Title: Macaca mulatta Heat shock cognate 71 kDa protein (HSPA8)

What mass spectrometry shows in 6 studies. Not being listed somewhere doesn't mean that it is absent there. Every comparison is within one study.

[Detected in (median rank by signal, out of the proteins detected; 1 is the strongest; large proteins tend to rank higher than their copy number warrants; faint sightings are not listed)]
hypothalamus  rank 28 of 6100 (1 study)
thymus  rank 31 of 6800 (1 study)
hippocampus  rank 29 of 5800 (1 study)
frontal pole  rank 31 of 6000 (1 study)
duodenum  rank 32 of 5900 (1 study)
adrenal gland  rank 36 of 7100 (1 study)
fallopian tube  rank 35 of 6400 (1 study)
supramarginal gyrus  rank 37 of 6200 (1 study)
ovary  rank 34 of 4400 (1 study)
thyroid gland  rank 45 of 5000 (1 study)
cecum  rank 52 of 6500 (1 study)
stomach  rank 54 of 6600 (1 study)
pancreas  rank 52 of 5300 (1 study)
kidney  rank 58 of 5900 (1 study)
uterus  rank 54 of 4800 (1 study)
carotid artery  rank 60 of 4500 (1 study)
ileocecum  rank 66 of 5300 (1 study)
facial skin  rank 59 of 3400 (1 study)
lung  rank 84 of 6200 (1 study)
liver  rank 78 of 4900 (1 study)
skin of back  rank 86 of 5300 (1 study)
femoral vein  rank 74 of 3300 (1 study)
aortic arch  rank 92 of 4800 (1 study)
dorsolateral prefrontal cortex  rank 46 of 1100 (1 study)
entorhinal cortex  rank 51 of 1300 (1 study)
primary visual cortex  rank 50 of 1200 (1 study)
femoral artery  rank 86 of 3500 (1 study)
skeletal muscle  rank 80 of 2000 (1 study)
heart  rank 100 of 3300 (1 study)
seminal plasma  rank 180 of 1600 (1 study)
cerebrospinal fluid  rank 450 of 750 (1 study)

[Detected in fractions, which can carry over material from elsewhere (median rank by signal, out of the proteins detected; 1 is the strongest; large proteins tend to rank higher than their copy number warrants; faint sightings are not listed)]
lens nucleus, water-soluble fraction  rank 43 of 180 (1 study)
amniotic fluid, depleted of abundant proteins  rank 220 of 1300 (1 study)

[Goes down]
lens nucleus of female rhesus macaques | old (14-16 years) vs young (4 years), water-soluble fraction | 3x (n=4)
lens nucleus of female rhesus macaques | water-insoluble vs water-soluble fraction, young | 2.2x (n=4)
lens nucleus of female rhesus macaques | water-insoluble vs water-soluble fraction, old | 5.5x (n=4)